Homo sapiens NAA30 (N-alpha-acetyltransferase 30) (entries 1 to 153 of 307)

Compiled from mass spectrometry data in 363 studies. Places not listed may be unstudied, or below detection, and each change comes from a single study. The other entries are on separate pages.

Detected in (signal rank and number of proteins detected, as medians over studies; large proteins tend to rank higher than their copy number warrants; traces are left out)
- AGS cells; #380 of 5300 (3 studies, 360 to 2300)
- MCF7-TR cells; #590 of 1300 (1 study)
- LS1034 cells; #1500 of 7900 (1 study)
- iPSC-derived midbrain progenitor cells; #1900 of 6700 (1 study)
- 1321N1 cells; #2500 of 11000 (1 study)
- jejunal enteroids; #2100 of 6700 (1 study)
- KM12 cells; #2200 of 6700 (1 study)
- LS180 cells; #2900 of 11000 (1 study)
- iPSC-derived dopaminergic neurons; #2600 of 8800 (1 study)
- IMR-90 cells; #2500 of 7500 (1 study)
- skeletal muscle; #2100 of 4900 (2 studies, 2000 to 2100)
- glioma stem cells; #2600 of 7000 (1 study)
- NCI-H660 cells; #3100 of 9500 (1 study)
- NCI-H23 cells; #2500 of 6100 (2 studies, 1500 to 3600)
- lymphoma cell lines; #3200 of 9100 (1 study)
- PC-3 cells; #2900 of 7500 (5 studies, 2600 to 3900)
- NCI-H1975 cells; #3000 of 7900 (1 study)
- melanoma cells; #3000 of 7400 (1 study)
- trophectoderm-like cells; #3200 of 8600 (1 study)
- SK-N-BE(2) cells; #3000 of 7600 (1 study)
- ovarian clear cell carcinoma cells; #2800 of 6100 (1 study)
- KBM-7 cells; #3100 of 7500 (1 study)
- U-87 MG cells; #3200 of 7900 (2 studies, 3100 to 3300)
- HCT-15 cells; #2800 of 5900 (2 studies, 2000 to 3500)
- iPSC-derived cortical neurons; #2500 of 4600 (1 study)
- brain microvascular endothelial cells; #3000 of 6500 (2 studies, 2400 to 3600)
- SK-MEL-28 cells; #3800 of 11000 (1 study)
- SW1990 cells; #3100 of 7000 (1 study)
- T47D cells; #2700 of 5300 (2 studies, 2200 to 3300)
- HL-60 cells; #2800 of 5600 (2 studies, 2100 to 3600)
- NCI-H2030 cells; #3000 of 6200 (1 study)
- SCC61 cells; #2200 of 3300 (1 study)
- DU145 cells; #3000 of 6200 (2 studies)
- placenta barrier model; #3200 of 7000 (1 study)
- SW480 cells; #3400 of 7900 (5 studies, 2500 to 5500)
- BLM cells; #3400 of 7700 (1 study)
- iPSC-derived neurons; #3300 of 7500 (4 studies, 2700 to 4300)
- Huh7 cells; #3700 of 9000 (4 studies, 1700 to 4100)
- EGI-1 cells; #3000 of 5800 (1 study)
- fibroblasts; #3300 of 7300 (1 study)
- SUM159PT cells; #3000 of 5800 (2 studies, 2400 to 3600)
- HK-2 cells (Homo sapiens with Severe acute respiratory syndrome coronavirus 2); #2600 of 4300 (1 study)
- hESC-derived organoids; #3300 of 7200 (1 study)
- MDA-MB-468 cells; #3700 of 8800 (2 studies, 3500 to 3900)
- SCC13 cells; #2600 of 4400 (1 study)
- Ewing sarcoma cells; #3400 of 7300 (1 study)
- cholangiocytes; #3500 of 7500 (1 study)
- LNCaP AI cells; #3300 of 6700 (1 study)
- MCF-7 cells; #3500 of 7600 (10 studies, middle half 3300 to 3900)
- fibroblasts (Homo sapiens with Murine respirovirus); #3400 of 7300 (1 study)
- EA.hy926 cells; #3600 of 7900 (2 studies, 3300 to 3800)
- pluripotent stem cells; #3100 of 5600 (1 study)
- 2-cell embryo; #3200 of 6100 (1 study)
- kidney tubular epithelial cells; #3900 of 9200 (1 study)
- H441 cells; #3600 of 7700 (2 studies, 3400 to 3800)
- HEK293T cells; #3400 of 7000 (21 studies, middle half 2800 to 4000)
- iPSC-derived retinal pigment epithelium; #3600 of 7600 (1 study)
- hTERT RPE-1 cells; #3700 of 7800 (2 studies, 3300 to 4000)
- prostate cancer cells; #4100 of 9600 (1 study)
- A2780 cells; #3600 of 7600 (2 studies, 3300 to 3900)
- SK-MEL-2 cells; #3400 of 6600 (1 study)
- cultured breast cell line; #3500 of 6900 (1 study)
- NCI-H929 cells; #3900 of 8500 (1 study)
- SK-MEL-147 cells; #3800 of 8000 (1 study)
- A549-ACE2 cells (Homo sapiens with Severe acute respiratory syndrome-related coronavirus); #2900 of 4800 (1 study)
- 143B cells; #2900 of 4500 (1 study)
- induced pluripotent stem cells; #3700 of 7800 (12 studies, middle half 3400 to 4000)
- colon cancer cells; #3300 of 6100 (1 study)
- iPSC-derived cardiomyocyte differentiation culture; #2800 of 4400 (1 study)
- dermal fibroblasts; #3600 of 7100 (2 studies, 3400 to 3800)
- A549-hACE2 cells (Homo sapiens with Severe acute respiratory syndrome coronavirus 2); #3500 of 6700 (1 study)
- cerebral organoids; #3700 of 7500 (3 studies, 3500 to 4500)
- skin fibroblasts; #3700 of 7300 (2 studies, 2300 to 5000)
- substantia nigra; #3100 of 5200 (1 study)
- umbilical vein endothelial cells; #3500 of 6500 (1 study)
- A549-hACE2 cells; #3600 of 6700 (1 study)
- Jurkat cells; #3700 of 7100 (10 studies, middle half 3400 to 4300)
- LM2 cells; #3800 of 7400 (1 study)
- pancreatic neuroendocrine neoplasm; #3700 of 7000 (1 study)
- BT-474 cells; #3500 of 6100 (3 studies, 3300 to 4900)
- Hs 578T cells; #3300 of 5500 (1 study)
- A549 cells; #3900 of 7500 (14 studies, middle half 3300 to 4300)
- HepG2 cells; #3900 of 7800 (12 studies, middle half 3700 to 4300)
- DLD-1 cells; #4200 of 8900 (3 studies, 4000 to 5100)
- neural stem cells; #4100 of 8400 (2 studies)
- QBI-293 cells; #3800 of 7000 (1 study)
- germinal vesicle oocytes; #3500 of 6000 (1 study)
- OE33 cells; #3300 of 5500 (1 study)
- A549-ACE2 cells (Homo sapiens with Severe acute respiratory syndrome coronavirus 2); #3400 of 5500 (2 studies, 2900 to 3800)
- HCT116 cells; #3700 of 6700 (16 studies, middle half 3400 to 4100)
- mesenchymal stem cells; #3800 of 6900 (2 studies, 3000 to 4500)
- SNU-C5 cells (Homo sapiens with Escherichia coli); #4300 of 9100 (1 study)
- GP2d cells; #3600 of 6200 (1 study)
- DKFZ-BT40 cells; #3400 of 5600 (1 study)
- lung adenocarcinoma cells; #3900 of 7100 (2 studies, 2700 to 5000)
- LPS141 cells; #3700 of 6600 (1 study)
- SW1463 cells; #4300 of 8600 (1 study)
- RKO cells; #3800 of 6600 (4 studies, 3100 to 4200)
- HEK293 Flp-In cells; #4200 of 8400 (1 study)
- iPSC-derived endothelial cells; #3800 of 6700 (1 study)
- A375 cells; #4200 of 8000 (4 studies, 3200 to 5200)
- jejunal mucosa; #3700 of 6400 (1 study)
- PSN1 cells; #4400 of 8900 (1 study)
- SKOV3-IP1 cells; #3700 of 6300 (1 study)
- SNU-C5 cells; #4100 of 8000 (1 study)
- 22Rv1 cells; #3900 of 7000 (2 studies, 3600 to 4200)
- NIH:OVCAR-3 cells; #3300 of 4900 (1 study)
- CaOV3 cells; #3300 of 5000 (1 study)
- JJN-3 cells; #4300 of 8400 (1 study)
- colorectal cancer organoids; #3700 of 6200 (1 study)
- HMC3 cells; #4200 of 8200 (1 study)
- dentate gyrus; #3300 of 4900 (1 study)
- MEG-01 cells; #4100 of 7400 (1 study)
- trophoblast stem cells; #3400 of 5200 (2 studies, 2900 to 3900)
- H1299 cells; #4100 of 7500 (2 studies)
- A549 cells (Homo sapiens with Influenza A virus); #4400 of 8800 (2 studies, 3700 to 5100)
- skin organoid epidermis; #4000 of 7100 (1 study)
- HEK293 cells; #4000 of 7200 (22 studies, middle half 3300 to 4600)
- mammary xenograft tumor (Homo sapiens with Mus musculus); #4300 of 8100 (1 study)
- LNCaP cells; #3900 of 6600 (3 studies, 3200 to 3900)
- telencephalic organoids; #3700 of 5900 (1 study)
- induced neurons; #4200 of 7600 (3 studies, 2500 to 4200)
- choroid plexus organoids; #3800 of 6300 (1 study)
- T24 cells; #4200 of 7700 (2 studies, 3400 to 5000)
- HAP1 cells; #4100 of 7200 (7 studies, 3200 to 5200)
- MelJuSo cells; #3900 of 6700 (1 study)
- THP-1 macrophages; #4100 of 7100 (1 study)
- Mast97 cells; #4500 of 8700 (1 study)
- A549-ACE2 cells; #3500 of 5300 (2 studies, 2900 to 4100)
- THP-1 macrophages (Homo sapiens with Vaccinia virus); #4100 of 7200 (1 study)
- soleus muscle; #3700 of 5800 (1 study)
- patient-derived tumoroids; #4000 of 6600 (1 study)
- LS174T cells; #3800 of 6000 (1 study)
- OECM-1 cells; #4000 of 6700 (1 study)
- iPSC-derived cardiomyocytes; #3900 of 6500 (3 studies, 3800 to 5100)
- iPSC-derived midbrain dopaminergic neurons; #4000 of 6800 (2 studies, 3700 to 4300)
- kidney endothelial cells; #4500 of 8500 (1 study)
- THP-1 cells; #3800 of 6000 (3 studies, 2200 to 4100)
- bone marrow mesenchymal stem cells; #4100 of 7100 (1 study)
- iPSC-derived macrophages; #4700 of 9100 (1 study)
- T-REx-293 cells; #4700 of 8900 (1 study)
- iPSC-derived astrocytes; #4100 of 6900 (2 studies, 3800 to 4400)
- Caco-2 cells; #4200 of 7100 (2 studies, 3800 to 4500)
- aortic endothelial cells; #4600 of 8600 (1 study)
- BT-549 cells; #3900 of 6100 (2 studies, 3300 to 4500)
- organotypic epidermis; #4100 of 6700 (1 study)
- liver sinusoidal endothelial cells; #4100 of 6800 (1 study)
- Ramos cells; #4100 of 6800 (1 study)
- KM12SM cells; #4100 of 6700 (1 study)
- MV4-11 cells; #4300 of 7400 (3 studies, 4100 to 5200)
- AML cells; #4100 of 6600 (1 study)
- cancer cell lines; #4100 of 6600 (1 study)
- IGROV1 cells; #3600 of 5200 (1 study)